# Nlrp2, NACHT in Mus musculus

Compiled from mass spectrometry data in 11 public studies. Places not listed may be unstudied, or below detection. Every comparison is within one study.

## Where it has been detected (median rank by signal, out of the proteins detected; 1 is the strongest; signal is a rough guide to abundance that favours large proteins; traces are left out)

full-grown oocytes [no. 61 of 4200 (1 study)]
MII oocytes [no. 62 of 1800 (2 studies, 48 to 75)]
oocytes [no. 56 of 1300 (4 studies, 35 to 130)]
oocytes and preimplantation embryos [no. 94 of 2600 (1 study)]
mini-oocytes [no. 840 of 6000 (1 study)]
blastocyst [no. 1200 of 2800 (2 studies, 43 to 2300)]

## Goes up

oocytes isolated from mouse ovaries | postnatal day 5 vs day 2 | 31× (n=6)
oocytes isolated from mouse ovaries | postnatal day 10 vs day 5 | 4.3× (n=6)
oocytes isolated from mouse ovaries | postnatal day 15 vs day 10 | 2.3× (n=6)

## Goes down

single pre-implantation mouse embryos | mTOR inhibitor (5 days) vs normal E4.5 | 3× (n=4)
oocyte-like cells (mini-oocytes) induced in culture from mouse embryonic stem cells vs fully grown oocytes collected from ovaries of mice | 4F mini-oocytes (day 21) vs in vivo fully grown oocytes | 19× (n=3)
oocyte-like cells (mini-oocytes) induced in culture from mouse embryonic stem cells vs fully grown oocytes collected from ovaries of mice | 8F mini-oocytes (day 21) vs in vivo fully grown oocytes | 11× (n=3)